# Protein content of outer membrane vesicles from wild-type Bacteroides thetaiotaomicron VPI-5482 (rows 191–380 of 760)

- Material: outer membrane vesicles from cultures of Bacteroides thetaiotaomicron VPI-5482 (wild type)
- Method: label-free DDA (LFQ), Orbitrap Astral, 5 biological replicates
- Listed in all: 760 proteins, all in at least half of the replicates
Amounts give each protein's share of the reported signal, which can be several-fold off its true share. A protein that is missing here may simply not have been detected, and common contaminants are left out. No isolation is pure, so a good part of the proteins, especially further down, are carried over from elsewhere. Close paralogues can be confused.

| rank | gene | name | abundance (%) |
| --- | --- | --- | --- |
| 191 | BT_2844 | TPR domain protein | 0.06 |
| 192 | BT_3769 | DUF4890 domain-containing protein | 0.06 |
| 193 | BT_1937 | OMP_b-brl_3 domain-containing protein | 0.059 |
| 194 | BT_2082 | OMP_b-brl_2 domain-containing protein | 0.057 |
| 195 | BT_3563 | Putative endonuclease | 0.057 |
| 196 | BT_3791 | Concanavalin A-like lectin/glucanase | 0.056 |
| 197 | BT_0766 | TPR_REGION domain-containing protein | 0.055 |
| 198 | BT_3578 | DUF3316 domain-containing protein | 0.054 |
| 199 | BT_3243 | DUF4987 domain-containing protein | 0.054 |
| 200 | BT_4382 | DUF4831 family protein | 0.053 |
| 201 | BT_3329 | DUF4988 domain-containing protein | 0.049 |
| 202 | BT_3519 | SusC homolog | 0.049 |
| 203 | BT_2627 | Putative cell surface protein, have conserved domain | 0.048 |
| 204 | BT_1530 | Putative outer membrane protein OprM | 0.047 |
| 205 | BT_3271 | SusC homolog | 0.047 |
| 206 | BT_1630 | SusD homolog | 0.046 |
| 207 | BT_3156 | SusC homolog | 0.046 |
| 208 | BT_0727 | Clostripain-related protein | 0.046 |
| 209 | BT_4298 | SusC homolog | 0.045 |
| 210 | BT_1308 | Clostripain-related protein | 0.045 |
| 211 | BT_0525 | Outer membrane protein | 0.044 |
| 212 | BT_3898 | TonB | 0.044 |
| 213 | BT_2623 | Putative alpha-1,6-mannanase | 0.044 |
| 214 | BT_1631 | SusC homolog | 0.043 |
| 215 | BT_4245 | DUF1735 domain-containing protein | 0.042 |
| 216 | BT_1088 | PorV domain-containing protein | 0.042 |
| 217 | BT_1312 | Serine protease | 0.042 |
| 218 | BT_0692 | Putative calcineurin superfamily phosphohydrolase | 0.04 |
| 219 | BT_2219 | Inhibitor_I69 domain-containing protein | 0.04 |
| 220 | BT_0655 | Superoxide dismutase (EC 1.15.1.1) | 0.04 |
| 221 | BT_0315 | Vitellogenin II | 0.04 |
| 222 | BT_2989 | Lipoprotein | 0.039 |
| 223 | BT_3325 | Outer membrane protein | 0.039 |
| 224 | BT_2200 | GxGYxY sequence motif-containing protein | 0.039 |
| 225 | BT_3754 | Concanavalin A-like lectin/glucanase | 0.039 |
| 226 | BT_1066 | DUF3575 domain-containing protein | 0.039 |
| 227 | BT_3520 | SusD homolog | 0.039 |
| 228 | BT_1287 | DUF4840 domain-containing protein | 0.038 |
| 229 | BT_3398 | Putative lipoprotein | 0.038 |
| 230 | BT_1328 | DUF3078 domain-containing protein | 0.038 |
| 231 | BT_4557 | Tetratricopeptide repeat protein | 0.038 |
| 232 | BT_0141 | SusD homolog | 0.038 |
| 233 | BT_3434 | Acyloxyacyl hydrolase | 0.037 |
| 234 | BT_2798 | Carboxy-terminal processing protease | 0.037 |
| 235 | BT_0166 | Putative thiol-disulfide isomerase | 0.036 |
| 236 | BT_4084 | DUF5005 domain-containing protein | 0.036 |
| 237 | BT_2822 | BACON domain-containing protein | 0.036 |
| 238 | BT_3244 | BACON domain-containing protein | 0.035 |
| 239 | BT_1939 | Putative outer membrane receptor | 0.034 |
| 240 | BT_3046 | SusC homolog | 0.034 |
| 241 | BT_2828 | Putative lipoprotein | 0.033 |
| 242 | BT_2201 | SusD homolog | 0.033 |
| 243 | BT_2202 | Putative outer membrane protein, probably involved in nutrient binding | 0.033 |
| 244 | BT_2451 | Putative pyrogenic exotoxin B | 0.032 |
| 245 | BT_1953 | Putative TonB-linked outer membrane receptor | 0.032 |
| 246 | BT_2757 | L-asparaginase II | 0.032 |
| 247 | BT_4083 | DUF4361 domain-containing protein | 0.032 |
| 248 | BT_0576 | OMP_b-brl_2 domain-containing protein | 0.032 |
| 249 | BT_3841 | FKBP-type peptidyl-prolyl cis-transisomerase (Trigger factor) | 0.031 |
| 250 | BT_2203 | Concanavalin A-like lectin/glucanase | 0.03 |
| 251 | BT_4649 | DUF4890 domain-containing protein | 0.03 |
| 252 | BT_0484 | SusD homolog | 0.03 |
| 253 | BT_4606 | DUF4988 domain-containing protein | 0.03 |
| 254 | BT_3090 | SusC homolog | 0.03 |
| 255 | BT_4661 | DUF4958 domain-containing protein | 0.03 |
| 256 | BT_3522 | Concanavalin A-like lectin/glucanase | 0.03 |
| 257 | BT_4038 | SusD homolog | 0.03 |
| 258 | BT_1792 | Putative cell surface protein | 0.03 |
| 259 | BT_4480 | Putative cell surface protein | 0.03 |
| 260 | BT_3602 | DUF5018 domain-containing protein | 0.029 |
| 261 | BT_2500 | DUF3836 domain-containing protein | 0.029 |
| 262 | BT_3752 | SusD homolog | 0.029 |
| 263 | BT_1938 | Putative lipoprotein | 0.029 |
| 264 | BT_3103 | SusC homolog | 0.029 |
| 265 | BT_3603 | SusD homolog | 0.029 |
| 266 | BT_4039 | SusC homolog | 0.029 |
| 267 | BT_3330 | DUF5017 domain-containing protein | 0.029 |
| 268 | BT_3753 | Endo-beta-N-acetylglucosaminidase F2 (Mannosyl-glycoprotein endo-beta-N-acetyl-glucosaminidase F2) | 0.028 |
| 269 | BT_0294 | Carboxypeptidase regulatory region | 0.028 |
| 270 | BT_2032 | SusC homolog | 0.028 |
| 271 | BT_0450 | DUF5018 domain-containing protein | 0.028 |
| 272 | BT_3848 | Peptidyl-prolyl cis-trans isomerase | 0.027 |
| 273 | BT_0269 | SusD homolog | 0.027 |
| 274 | BT_4489 | DUF4270 domain-containing protein | 0.027 |
| 275 | BT_0451 | SusD homolog | 0.027 |
| 276 | BT_4659 | SusD homolog | 0.027 |
| 277 | BT_1309 | DUF3568 family protein | 0.026 |
| 278 | BT_1765 | Levanase (2,6-beta-D-fructofuranosidase) | 0.026 |
| 279 | BT_1774 | SusC homolog | 0.026 |
| 280 | BT_1629 | DUF5006 domain-containing protein | 0.026 |
| 281 | BT_1048 | Putative secreted endoglycosidase | 0.025 |
| 282 | BT_3328 | DUF4955 domain-containing protein | 0.025 |
| 283 | BT_3297 | SusC homolog | 0.025 |
| 284 | BT_2816 | TPR domain-containing protein | 0.025 |
| 285 | BT_0030 | SusD homolog | 0.025 |
| 286 | BT_3474 | SusD homolog | 0.025 |
| 287 | BT_2172 | SusC homolog | 0.025 |
| 288 | BT_0658 | Gly-zipper_Omp domain-containing protein | 0.025 |
| 289 | BT_0441 | Putative chitobiase | 0.025 |
| 290 | BT_3484 | SusD homolog | 0.025 |
| 291 | BT_3725 | Putative outer membrane protein | 0.025 |
| 292 | BT_3438 | Lipocalin-like domain-containing protein | 0.025 |
| 293 | BT_1049 | Putative patatin-like protein | 0.025 |
| 294 | BT_1084 | DUF4923 domain-containing protein | 0.024 |
| 295 | BT_0754 | SusC homolog | 0.024 |
| 296 | BT_4040 | Putative galactose oxidase | 0.024 |
| 297 | BT_4725 | SusD homolog | 0.024 |
| 298 | BT_1227 | Lipoprotein | 0.024 |
| 299 | BT_4113 | SusD homolog | 0.024 |
| 300 | BT_1773 | SusD homolog | 0.024 |
| 301 | BT_0455 | Sialidase (Neuraminidase) | 0.024 |
| 302 | BT_1507 | DUF4988 domain-containing protein | 0.024 |
| 303 | BT_0328 | Porin | 0.024 |
| 304 | BT_2064 | DUF4374 domain-containing protein | 0.023 |
| 305 | BT_0273 | SusD homolog | 0.023 |
| 306 | BT_0452 | SusC homolog | 0.023 |
| 307 | hepC | Heparin-sulfate lyase | 0.023 |
| 308 | BT_1063 | Putative lipoprotein | 0.023 |
| 309 | BT_2819 | SusD homolog | 0.023 |
| 310 | BT_1046 | SusC homolog | 0.023 |
| 311 | BT_2820 | SusC homolog | 0.023 |
| 312 | BT_4721 | OMP_b-brl_2 domain-containing protein | 0.022 |
| 313 | BT_1489 | Vitamin B12 receptor, outer membrane | 0.022 |
| 314 | BT_2173 | SusD homolog | 0.022 |
| 315 | BT_3604 | SusC homolog | 0.022 |
| 316 | BT_3223 | OMP_b-brl domain-containing protein | 0.022 |
| 317 | BT_3560 | TonB-dependent receptor | 0.022 |
| 318 | BT_0172 | Lipoprotein | 0.022 |
| 319 | BT_4726 | Glycerophosphoryl diester phosphodiesterase | 0.021 |
| 320 | BT_2391 | Two-component system sensor histidine kinase/response regulator, hybrid (One component system) | 0.021 |
| 321 | BT_4082 | SusD homolog | 0.021 |
| 322 | BT_4562 | OMP_b-brl domain-containing protein | 0.021 |
| 323 | BT_2033 | SusD homolog | 0.021 |
| 324 | BT_0923 | Putative periplasmic protein | 0.021 |
| 325 | BT_3866 | carbamoyl-phosphate synthase (glutamine-hydrolyzing) (EC 6.3.5.5) (Carbamoyl-phosphate synthetase ammonia chain) | 0.021 |
| 326 | tuf | Elongation factor Tu | 0.021 |
| 327 | BT_3274 | PKD-like family protein | 0.02 |
| 328 | BT_4699 | Putative hydrolase, haloacid dehalogenase-like hydrolase | 0.02 |
| 329 | BT_4081 | SusC homolog | 0.02 |
| 330 | rplY | Large ribosomal subunit protein bL25 | 0.02 |
| 331 | BT_2821 | SusD homolog | 0.02 |
| 332 | BT_3437 | MACPF domain-containing protein | 0.02 |
| 333 | BT_3102 | SusD homolog | 0.02 |
| 334 | BT_4268 | SusD homolog | 0.019 |
| 335 | BT_3905 | Putative alkaline protease aprF | 0.019 |
| 336 | BT_3482 | IPT/TIG domain-containing protein | 0.019 |
| 337 | BT_4719 | NigD-like protein | 0.019 |
| 338 | BT_2805 | SusC homolog | 0.019 |
| 339 | BT_0504 | TonB-dependent outer membrane receptor | 0.019 |
| 340 | BT_3750 | SusC homolog | 0.019 |
| 341 | BT_2108 | SusD homolog | 0.019 |
| 342 | BT_1118 | SusD homolog | 0.019 |
| 343 | BT_0884 | Outer membrane efflux protein oprM | 0.019 |
| 344 | BT_0154 | Putative periplasmic protease | 0.018 |
| 345 | BT_1632 | Chitinase | 0.018 |
| 346 | BT_p548220 | Peptide chain release factor 2 | 0.018 |
| 347 | BT_3521 | Alpha-1,6-mannanase | 0.018 |
| 348 | BT_1512 | Cell surface protein | 0.018 |
| 349 | BT_1119 | SusC homolog | 0.018 |
| 350 | BT_2818 | SusC homolog | 0.018 |
| 351 | BT_4165 | SusD homolog | 0.018 |
| 352 | BT_4155 | Pectate lyase | 0.017 |
| 353 | BT_0755 | SusD homolog | 0.017 |
| 354 | BT_3594 | Fibronectin type-III domain-containing protein | 0.017 |
| 355 | BT_0149 | Peptidase | 0.017 |
| 356 | BT_3273 | DUF4843 domain-containing protein | 0.017 |
| 357 | BT_0537 | Putative two-component system sensor kinase/response regulator | 0.017 |
| 358 | BT_0502 | TonB-dependent outer membrane receptor | 0.017 |
| 359 | BT_3013 | SusD homolog | 0.017 |
| 360 | rplL | Large ribosomal subunit protein bL12 | 0.017 |
| 361 | BT_2806 | SusD homolog | 0.017 |
| 362 | BT_3559 | Endonuclease/exonuclease/phosphatase family | 0.017 |
| 363 | BT_3463 | DUF4292 domain-containing protein | 0.016 |
| 364 | BT_2817 | Putative TonB-dependent receptor | 0.016 |
| 365 | BT_1419 | DUF4625 domain-containing protein | 0.016 |
| 366 | BT_2658 | Fimbrillin_C domain-containing protein | 0.016 |
| 367 | BT_2479 | Iron-regulated protein A | 0.015 |
| 368 | BT_0421 | Tetratricopeptide repeat (TPR) family protein | 0.015 |
| 369 | BT_4168 | SusC homolog | 0.015 |
| 370 | BT_1240 | Leucine-rich repeat domain-containing protein | 0.015 |
| 371 | BT_2807 | Glycoside hydrolase, family 35 | 0.015 |
| 372 | BT_2688 | Outer membrane efflux protein | 0.015 |
| 373 | BT_2452 | BACON domain-containing protein | 0.015 |
| 374 | BT_0866 | SusD homolog | 0.015 |
| 375 | BT_4166 | Putative lipoprotein | 0.015 |
| 376 | BT_3971 | Glutathione peroxidase | 0.015 |
| 377 | BT_3485 | DUF4973 domain-containing protein | 0.015 |
| 378 | BT_3483 | SusC homolog | 0.014 |
| 379 | BT_0065 | Alpha-galactosidase (EC 3.2.1.22) (Melibiase) | 0.014 |
| 380 | BT_1759 | Levanase (2,6-beta-D-fructofuranosidase) | 0.014 |